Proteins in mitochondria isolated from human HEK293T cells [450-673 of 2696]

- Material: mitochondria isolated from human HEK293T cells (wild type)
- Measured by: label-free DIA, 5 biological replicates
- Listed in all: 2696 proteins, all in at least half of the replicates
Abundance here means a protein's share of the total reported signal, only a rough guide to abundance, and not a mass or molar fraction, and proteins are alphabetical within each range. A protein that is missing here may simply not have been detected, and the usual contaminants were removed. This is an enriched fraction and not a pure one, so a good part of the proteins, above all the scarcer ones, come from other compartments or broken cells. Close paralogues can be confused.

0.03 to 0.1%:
- ABCB10 (ATP-binding cassette sub-family B member 10, mitochondrial) — usual location: mitochondrion
- ABHD11 (sn-1-specific diacylglycerol lipase ABHD11) — usual location: mitochondrion
- ABHD18 (Protein ABHD18) — usual location: secreted
- ACAA1 (3-ketoacyl-CoA thiolase, peroxisomal) — usual location: peroxisome
- ACAA2 (3-ketoacyl-CoA thiolase, mitochondrial) — usual location: mitochondrion
- ACADSB (Short/branched chain specific acyl-CoA dehydrogenase, mitochondrial) — usual location: mitochondrion
- ACADVL (Very long-chain specific acyl-CoA dehydrogenase, mitochondrial) — usual location: mitochondrion
- AGPS (Alkyldihydroxyacetonephosphate synthase, peroxisomal) — usual location: peroxisome
- AKAP1 (A-kinase anchor protein 1, mitochondrial) — usual location: mitochondrion
- APMAP (Adipocyte plasma membrane-associated protein) — usual location: membrane
- ARF3 (ADP-ribosylation factor 3) — usual location: Golgi and cytoplasm
- ASPH (Aspartyl/asparaginyl beta-hydroxylase) — usual location: endoplasmic reticulum and sarcoplasmic reticulum membrane
- ATAD1 (Outer mitochondrial transmembrane helix translocase) — usual location: mitochondrion and peroxisome
- ATP5MJ (ATP synthase F(0) complex subunit j, mitochondrial) — usual location: mitochondrion
- BCAP31 (B-cell receptor-associated protein 31) — usual location: endoplasmic reticulum
- BCAT2 (Branched-chain-amino-acid aminotransferase, mitochondrial) — usual location: mitochondrion
- BCKDHA (2-oxoisovalerate dehydrogenase subunit alpha, mitochondrial) — usual location: mitochondrion
- BCL2L13 (Bcl-2-like protein 13) — usual location: mitochondrion and nucleus
- BCS1L (Mitochondrial chaperone BCS1) — usual location: mitochondrion
- CCDC47 (PAT complex subunit CCDC47) — usual location: endoplasmic reticulum and rough endoplasmic reticulum membrane
- CDC42 (Cell division control protein 42 homolog) — usual location: cell membrane and cytoplasm
- CHCHD1 (Small ribosomal subunit protein mS37) — usual location: mitochondrion and nucleus
- CKMT2 (Creatine kinase S-type, mitochondrial) — usual location: mitochondrion
- CLTC (Clathrin heavy chain 1) — usual location: cytoplasmic vesicle membrane and membrane
- CMC2 (COX assembly mitochondrial protein 2 homolog) — usual location: mitochondrion
- CNPY2 (Protein canopy homolog 2) — usual location: endoplasmic reticulum
- COA6 (Cytochrome c oxidase assembly factor 6 homolog) — usual location: mitochondrion
- COA7 (Cytochrome c oxidase assembly factor 7) — usual location: mitochondrion
- COASY (Bifunctional coenzyme A synthase) — usual location: cytoplasm and mitochondrion
- COX15 (Heme A synthase COX15) — usual location: mitochondrion
- COX17 (Cytochrome c oxidase copper chaperone) — usual location: mitochondrion and cytoplasm
- CUX1 (Homeobox protein cut-like 1) — usual location: nucleus
- CYP51A1 (Lanosterol 14-alpha demethylase) — usual location: endoplasmic reticulum and microsome membrane
- DBT (Lipoamide acyltransferase component of branched-chain alpha-keto acid dehydrogenase complex, mitochondrial) — usual location: mitochondrion
- DECR1 (2,4-dienoyl-CoA reductase [(3E)-enoyl-CoA-producing], mitochondrial) — usual location: mitochondrion
- DERL1 (Derlin-1) — usual location: endoplasmic reticulum
- DHCR24 (Delta(24)-sterol reductase) — usual location: endoplasmic reticulum and Golgi
- DHCR7 (7-dehydrocholesterol reductase) — usual location: endoplasmic reticulum
- DNAJC19 (Mitochondrial import inner membrane translocase subunit TIM14) — usual location: mitochondrion
- ECSIT (Evolutionarily conserved signaling intermediate in Toll pathway, mitochondrial) — usual location: cytoplasm and nucleus
- ELAC2 (Zinc phosphodiesterase ELAC protein 2) — usual location: mitochondrion and nucleus
- EMC3 (ER membrane protein complex subunit 3) — usual location: endoplasmic reticulum
- EMC4 (ER membrane protein complex subunit 4) — usual location: endoplasmic reticulum
- EMD (Emerin) — usual location: nucleus
- EPHX1 (Epoxide hydrolase 1) — usual location: microsome membrane and endoplasmic reticulum
- ERP29 (Endoplasmic reticulum resident protein 29) — usual location: endoplasmic reticulum and melanosome
- ERP44 (Endoplasmic reticulum resident protein 44) — usual location: endoplasmic reticulum
- ESYT1 (Extended synaptotagmin-1) — usual location: endoplasmic reticulum and cell membrane
- FAHD1 (Oxaloacetate tautomerase FAHD1, mitochondrial) — usual location: mitochondrion and cytoplasm
- FASTKD2 (FAST kinase domain-containing protein 2, mitochondrial) — usual location: mitochondrion
- FDXR (NADPH:adrenodoxin oxidoreductase, mitochondrial) — usual location: mitochondrion
- FKBP2 (Peptidyl-prolyl cis-trans isomerase FKBP2) — usual location: endoplasmic reticulum
- FKBP8 (Peptidyl-prolyl cis-trans isomerase FKBP8) — usual location: mitochondrion
- FXN (Frataxin, mitochondrial) — usual location: mitochondrion and cytoplasm
- GARS1 (Glycine--tRNA ligase) — usual location: cytoplasm and cell projection
- GATB (Glutamyl-tRNA(Gln) amidotransferase subunit B, mitochondrial) — usual location: mitochondrion
- GATC (Glutamyl-tRNA(Gln) amidotransferase subunit C, mitochondrial) — usual location: mitochondrion
- GOLGA3 (Golgin subfamily A member 3) — usual location: cytoplasm and Golgi
- GPT2 (Alanine aminotransferase 2)
- GRHPR (Glyoxylate reductase/hydroxypyruvate reductase)
- GRPEL2 (GrpE protein homolog 2, mitochondrial) — usual location: mitochondrion
- GTPBP3 (5-taurinomethyluridine-[tRNA] synthase subunit GTPB3, mitochondrial) — usual location: mitochondrion and cytoplasm
- H3-7 (Histone H3-7) — usual location: nucleus and chromosome
- HACD3 (Very-long-chain (3R)-3-hydroxyacyl-CoA dehydratase 3) — usual location: endoplasmic reticulum
- HARS2 (Histidine--tRNA ligase, mitochondrial) — usual location: mitochondrion
- HIBCH (3-hydroxyisobutyryl-CoA hydrolase, mitochondrial) — usual location: mitochondrion
- HM13 (Signal peptide peptidase) — usual location: endoplasmic reticulum and membrane
- HMOX2 (Heme oxygenase 2) — usual location: microsome membrane and endoplasmic reticulum
- HNRNPA3 (Heterogeneous nuclear ribonucleoprotein A3) — usual location: nucleus
- HNRNPD (Heterogeneous nuclear ribonucleoprotein D0) — usual location: nucleus and cytoplasm
- HNRNPDL (Heterogeneous nuclear ribonucleoprotein D-like) — usual location: nucleus and cytoplasm
- HNRNPK (Heterogeneous nuclear ribonucleoprotein K) — usual location: cytoplasm and nucleus
- HSP90AB1 (Heat shock protein HSP 90-beta) — usual location: cytoplasm and melanosome
- HSPA1L (Heat shock 70 kDa protein 1-like)
- IDH3G (Isocitrate dehydrogenase [NAD] subunit gamma, mitochondrial) — usual location: mitochondrion
- IDI1 (Isopentenyl-diphosphate Delta-isomerase 1) — usual location: peroxisome
- IVD (Isovaleryl-CoA dehydrogenase, mitochondrial) — usual location: mitochondrion
- KARS1 (Lysine--tRNA ligase) — usual location: cytoplasm and cytosol
- KGD4 (Alpha-ketoglutarate dehydrogenase component 4) — usual location: mitochondrion
- KTN1 (Kinectin) — usual location: endoplasmic reticulum
- L2HGDH (L-2-hydroxyglutarate dehydrogenase, mitochondrial) — usual location: mitochondrion
- LDHA (L-lactate dehydrogenase A chain) — usual location: cytoplasm
- LDHB (L-lactate dehydrogenase B chain) — usual location: cytoplasm and mitochondrion
- LMAN2 (Vesicular integral-membrane protein VIP36) — usual location: endoplasmic reticulum and Golgi
- LMO7 (LIM domain only protein 7)
- LYRM2 (LYR motif-containing protein 2) — usual location: mitochondrion
- LYRM7 (Complex III assembly factor LYRM7) — usual location: mitochondrion
- MACROD1 (ADP-ribose glycohydrolase MACROD1) — usual location: nucleus
- MAIP1 (m-AAA protease-interacting protein 1, mitochondrial) — usual location: mitochondrion
- MCAT (Malonyl-CoA-acyl carrier protein transacylase, mitochondrial) — usual location: mitochondrion
- MDH1 (Malate dehydrogenase, cytoplasmic) — usual location: cytoplasm and cytosol
- MECR (Enoyl-[acyl-carrier-protein] reductase, mitochondrial) — usual location: mitochondrion and cytoplasm
- MICOS13 (MICOS complex subunit MIC13) — usual location: mitochondrion
- MIX23 (Protein MIX23)
- MLEC (Malectin) — usual location: endoplasmic reticulum
- MMUT (Methylmalonyl-CoA mutase, mitochondrial) — usual location: mitochondrion and cytoplasm
- MPV17 (Mitochondrial inner membrane protein Mpv17) — usual location: mitochondrion
- MRPL10 (Large ribosomal subunit protein uL10m) — usual location: mitochondrion
- MRPL14 (Large ribosomal subunit protein uL14m) — usual location: mitochondrion
- MRPL32 (Large ribosomal subunit protein bL32m) — usual location: mitochondrion
- MRPL53 (Large ribosomal subunit protein mL53) — usual location: mitochondrion
- MRPS14 (Small ribosomal subunit protein uS14m) — usual location: mitochondrion
- MRPS17 (Small ribosomal subunit protein uS17m) — usual location: mitochondrion
- MRPS18B (Small ribosomal subunit protein mS40) — usual location: mitochondrion
- MRPS21 (Small ribosomal subunit protein bS21m) — usual location: mitochondrion
- MRRF (Ribosome-recycling factor, mitochondrial) — usual location: mitochondrion
- MT-ND2 (NADH-ubiquinone oxidoreductase chain 2) — usual location: mitochondrion
- MTDH (Protein LYRIC) — usual location: endoplasmic reticulum and nucleus
- MYDGF (Myeloid-derived growth factor) — usual location: secreted and endoplasmic reticulum
- MYH9 (Myosin-9) — usual location: cytoplasm and cytoskeleton
- NAPA (Alpha-soluble NSF attachment protein) — usual location: cell membrane
- NAXE (NAD(P)H-hydrate epimerase) — usual location: mitochondrion and secreted
- NCLN (BOS complex subunit NCLN) — usual location: endoplasmic reticulum
- NDUFA3 (NADH dehydrogenase [ubiquinone] 1 alpha subcomplex subunit 3) — usual location: mitochondrion
- NDUFB1 (NADH dehydrogenase [ubiquinone] 1 beta subcomplex subunit 1) — usual location: mitochondrion
- NDUFB5 (NADH dehydrogenase [ubiquinone] 1 beta subcomplex subunit 5, mitochondrial) — usual location: mitochondrion
- NDUFV3 (NADH dehydrogenase [ubiquinone] flavoprotein 3, mitochondrial) — usual location: mitochondrion
- NIF3L1 (NIF3-like protein 1) — usual location: cytoplasm and nucleus
- NME1 (Nucleoside diphosphate kinase A) — usual location: cytoplasm and nucleus
- NME3 (Nucleoside diphosphate kinase 3) — usual location: mitochondrion and cytoplasm
- NONO (Non-POU domain-containing octamer-binding protein) — usual location: nucleus and nucleolus
- NSDHL (Sterol-4-alpha-carboxylate 3-dehydrogenase, decarboxylating) — usual location: endoplasmic reticulum and lipid droplet
- OXA1L (Mitochondrial inner membrane protein OXA1L) — usual location: mitochondrion
- PARL (Presenilin-associated rhomboid-like protein, mitochondrial) — usual location: mitochondrion and nucleus
- PC (Pyruvate carboxylase, mitochondrial) — usual location: mitochondrion
- PDHX (Pyruvate dehydrogenase protein X component, mitochondrial) — usual location: mitochondrion
- PDK1 ([Pyruvate dehydrogenase (acetyl-transferring)] kinase isozyme 1, mitochondrial) — usual location: mitochondrion
- PDK3 ([Pyruvate dehydrogenase (acetyl-transferring)] kinase isozyme 3, mitochondrial) — usual location: mitochondrion
- PDP1 ([Pyruvate dehydrogenase [acetyl-transferring]]-phosphatase 1, mitochondrial) — usual location: mitochondrion
- PDPR (Pyruvate dehydrogenase phosphatase regulatory subunit, mitochondrial) — usual location: mitochondrion
- PHF6 (PHD finger protein 6) — usual location: nucleus and nucleolus
- PLGRKT (Plasminogen receptor (KT)) — usual location: cell membrane
- PNKD (Probable thioesterase PNKD) — usual location: cell membrane and mitochondrion
- PNPLA8 (Calcium-independent phospholipase A2-gamma) — usual location: endoplasmic reticulum and mitochondrion
- POR (NADPH--cytochrome P450 reductase) — usual location: endoplasmic reticulum
- PPTC7 (Protein phosphatase PTC7 homolog) — usual location: mitochondrion
- PRDX4 (Peroxiredoxin-4) — usual location: cytoplasm and endoplasmic reticulum
- PRKAR2A (cAMP-dependent protein kinase type II-alpha regulatory subunit) — usual location: cytoplasm and cell membrane
- PTBP1 (Polypyrimidine tract-binding protein 1) — usual location: nucleus
- PTPMT1 (Phosphatidylglycerophosphatase and protein-tyrosine phosphatase 1) — usual location: mitochondrion
- PTPN1 (Tyrosine-protein phosphatase non-receptor type 1) — usual location: endoplasmic reticulum
- PTRH2 (Peptidyl-tRNA hydrolase 2, mitochondrial) — usual location: mitochondrion
- PUS1 (Pseudouridylate synthase 1 homolog) — usual location: mitochondrion and nucleus
- QRSL1 (Glutamyl-tRNA(Gln) amidotransferase subunit A, mitochondrial) — usual location: mitochondrion
- RAB14 (Ras-related protein Rab-14) — usual location: recycling endosome and early endosome membrane
- RAB2A (Ras-related protein Rab-2A) — usual location: endoplasmic reticulum and melanosome
- RAB6A (Ras-related protein Rab-6A) — usual location: Golgi and cytoplasmic vesicle
- RAB8A (Ras-related protein Rab-8A) — usual location: cell membrane and Golgi
- RAC3 (Ras-related C3 botulinum toxin substrate 3) — usual location: cytoplasm and endomembrane system
- RBM39 (RNA-binding protein 39) — usual location: nucleus
- RBMX (RNA-binding motif protein, X chromosome) — usual location: nucleus
- RCC1L (RCC1-like G exchanging factor-like protein) — usual location: mitochondrion
- RCN1 (Reticulocalbin-1) — usual location: endoplasmic reticulum
- RCN2 (Reticulocalbin-2) — usual location: endoplasmic reticulum
- RDH11 (Retinol dehydrogenase 11) — usual location: endoplasmic reticulum
- RDH13 (Retinol dehydrogenase 13) — usual location: mitochondrion
- RFT1 (Man(5)GlcNAc(2)-PP-dolichol translocation protein RFT1) — usual location: endoplasmic reticulum
- RHOA (Transforming protein RhoA) — usual location: cell membrane and cytoplasm
- RIDA (2-iminobutanoate/2-iminopropanoate deaminase) — usual location: cytoplasm and nucleus
- RMDN1 (Regulator of microtubule dynamics protein 1) — usual location: cytoplasm and cytoskeleton
- RPL10A (Large ribosomal subunit protein uL1) — usual location: cytoplasm
- RPL12 (Large ribosomal subunit protein uL11) — usual location: cytoplasm
- RPL14 (Large ribosomal subunit protein eL14) — usual location: cytoplasm
- RPL17 (Large ribosomal subunit protein uL22) — usual location: cytoplasm
- RPL18 (Large ribosomal subunit protein eL18) — usual location: cytoplasm and cytosol
- RPL21 (Large ribosomal subunit protein eL21) — usual location: cytoplasm and cytosol
- RPL23A (Large ribosomal subunit protein uL23) — usual location: cytoplasm and nucleus
- RPL28 (Large ribosomal subunit protein eL28) — usual location: cytoplasm
- RPL31 (Large ribosomal subunit protein eL31) — usual location: cytoplasm
- RPL9 (Large ribosomal subunit protein uL6) — usual location: cytoplasm
- RPLP0 (Large ribosomal subunit protein uL10) — usual location: nucleus and cytoplasm
- RPLP2 (Large ribosomal subunit protein P2)
- RPS10 (Small ribosomal subunit protein eS10) — usual location: cytoplasm and nucleus
- RPS15A (Small ribosomal subunit protein uS8) — usual location: cytoplasm and nucleus
- RPS9 (Small ribosomal subunit protein uS4) — usual location: cytoplasm and nucleus
- RRBP1 (Ribosome-binding protein 1) — usual location: endoplasmic reticulum
- SACM1L (Phosphatidylinositol-3-phosphatase SAC1) — usual location: endoplasmic reticulum and Golgi
- SCCPDH (Saccharopine dehydrogenase-like oxidoreductase)
- SCD (Stearoyl-CoA desaturase) — usual location: endoplasmic reticulum
- SCO2 (Protein SCO2 homolog, mitochondrial) — usual location: mitochondrion
- SEC11A (Signal peptidase complex catalytic subunit SEC11A) — usual location: endoplasmic reticulum
- SEC61A1 (Protein transport protein Sec61 subunit alpha isoform 1) — usual location: endoplasmic reticulum
- SEC63 (Translocation protein SEC63 homolog) — usual location: endoplasmic reticulum
- SF3A3 (Splicing factor 3A subunit 3) — usual location: nucleus
- SFXN2 (Sideroflexin-2) — usual location: mitochondrion
- SLC25A12 (Electrogenic aspartate/glutamate antiporter SLC25A12, mitochondrial) — usual location: mitochondrion
- SLC25A20 (Mitochondrial carnitine/acylcarnitine carrier protein) — usual location: mitochondrion
- SLC25A23 (Mitochondrial adenyl nucleotide antiporter SLC25A23) — usual location: mitochondrion
- SLC25A33 (Solute carrier family 25 member 33) — usual location: mitochondrion
- SLC30A9 (Proton-coupled zinc antiporter SLC30A9, mitochondrial) — usual location: mitochondrion and nucleus
- SMIM20 (Small integral membrane protein 20) — usual location: mitochondrion and secreted
- SND1 (Staphylococcal nuclease domain-containing protein 1) — usual location: cytoplasm and nucleus
- SPCS3 (Signal peptidase complex subunit 3) — usual location: endoplasmic reticulum
- SRPRB (Signal recognition particle receptor subunit beta) — usual location: endoplasmic reticulum
- STT3B (Dolichyl-diphosphooligosaccharide--protein glycosyltransferase subunit STT3B) — usual location: endoplasmic reticulum
- SURF4 (Surfeit locus protein 4) — usual location: endoplasmic reticulum and Golgi
- SYNCRIP (Heterogeneous nuclear ribonucleoprotein Q) — usual location: cytoplasm and microsome
- TACO1 (Translational activator of cytochrome c oxidase 1) — usual location: mitochondrion
- TFB2M (Dimethyladenosine transferase 2, mitochondrial) — usual location: mitochondrion
- TFRC (Transferrin receptor protein 1) — usual location: cell membrane and melanosome
- TIMM10 (Mitochondrial import inner membrane translocase subunit Tim10) — usual location: mitochondrion
- TIMM10B (Mitochondrial import inner membrane translocase subunit Tim10 B) — usual location: mitochondrion
- TIMM22 (Mitochondrial import inner membrane translocase subunit Tim22) — usual location: mitochondrion
- TIMM8B (Mitochondrial import inner membrane translocase subunit Tim8 B) — usual location: mitochondrion
- TIMMDC1 (Complex I assembly factor TIMMDC1, mitochondrial) — usual location: mitochondrion
- TMA16 (Translation machinery-associated protein 16) — usual location: nucleus
- TMED5 (Transmembrane emp24 domain-containing protein 5) — usual location: endoplasmic reticulum and Golgi
- TMEM160 (Transmembrane protein 160) — usual location: mitochondrion
- TMEM177 (Transmembrane protein 177) — usual location: mitochondrion
- TMEM43 (Transmembrane protein 43) — usual location: endoplasmic reticulum and nucleus
- TMEM70 (Transmembrane protein 70, mitochondrial) — usual location: mitochondrion
- TMPO (Lamina-associated polypeptide 2, isoform alpha) — usual location: nucleus and chromosome
- TOMM20 (Mitochondrial import receptor subunit TOM20 homolog) — usual location: mitochondrion
- TST (Thiosulfate sulfurtransferase) — usual location: mitochondrion
- TUBB8 (Tubulin beta-8 chain) — usual location: cytoplasm and cytoskeleton
- TWNK (Twinkle mtDNA helicase) — usual location: mitochondrion
- UQCC2 (Ubiquinol-cytochrome c reductase complex assembly factor 2) — usual location: mitochondrion
- UQCRQ (Cytochrome b-c1 complex subunit 8) — usual location: mitochondrion
- VAPB (Vesicle-associated membrane protein-associated protein B/C) — usual location: endoplasmic reticulum
- VMA21 (Vacuolar ATPase assembly integral membrane protein VMA21) — usual location: endoplasmic reticulum and cytoplasmic vesicle
- WDR33 (pre-mRNA 3' end processing protein WDR33) — usual location: nucleus
- XPNPEP3 (Xaa-Pro aminopeptidase 3) — usual location: mitochondrion and cytoplasm
- YWHAE (14-3-3 protein epsilon) — usual location: nucleus and cytoplasm
- ZMPSTE24 (CAAX prenyl protease 1 homolog) — usual location: endoplasmic reticulum and nucleus